## Saccharomyces cerevisiae CSL4 – Exosome complex component CSL4

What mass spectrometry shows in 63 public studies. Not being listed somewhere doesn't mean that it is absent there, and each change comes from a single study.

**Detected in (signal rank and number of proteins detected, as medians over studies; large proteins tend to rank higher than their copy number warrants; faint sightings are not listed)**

• cultured cells  rank 1500 of 3400 (59 studies, middle half 1200 to 1700)

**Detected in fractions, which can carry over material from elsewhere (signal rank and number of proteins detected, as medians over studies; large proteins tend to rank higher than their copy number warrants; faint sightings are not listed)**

• cultured cells, 78,000 g pellet  rank 610 of 2800 (1 study)
• cultured cells, soluble fraction  rank 790 of 2700 (1 study)

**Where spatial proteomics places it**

• nucleus  yeast cells

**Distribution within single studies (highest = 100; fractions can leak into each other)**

• fractions of cultured cells: whole 100, crude membranes 86, ER membranes, Rtn1 immunoisolation 34, carbonate-washed membranes 20
• fractions of cultured cells: 100 kDa filter retentate 100, 30 kDa filter retentate 51, 50 kDa filter retentate 46
• fractions of cultured cells: 78,000 g pellet 100, 24,000 g pellet 50, cytosol 50, 1,000 g pellet 34, down to 6,000 g pellet 26

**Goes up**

• 2 h recovery vs YPE growth, wild type, in Saccharomyces cerevisiae cells: 1.6× (n=3)

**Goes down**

• ups1Δ vs wild type, in Saccharomyces cerevisiae cells grown in synthetic complete glucose medium: 1.5× (n=4)

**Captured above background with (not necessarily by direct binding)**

• telomeric DNA bait vs control DNA bait pull-down, in pull-downs with DNA baits from soluble protein extracts of wild-type Saccharomyces cerevisiae cells: quantified only in telomere bait (n=4)

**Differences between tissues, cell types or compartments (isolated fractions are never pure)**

• pellet vs supernatant fraction, unstressed, in high-speed sedimentation fractions of cross-linked lysate of Saccharomyces cerevisiae cells expressing Myc-tagged Tpk3: 3.6× higher (n=3)
• Elo3-isolated ER membranes vs whole cell lysate, in Saccharomyces cerevisiae cells expressing Elo3 bait grown in SCD complete medium: 3.3× lower (n=3)
• Rtn1-isolated ER membranes vs whole cell lysate, in Saccharomyces cerevisiae cells expressing Rtn1 bait grown in SCD complete medium: 2.7× lower (n=3)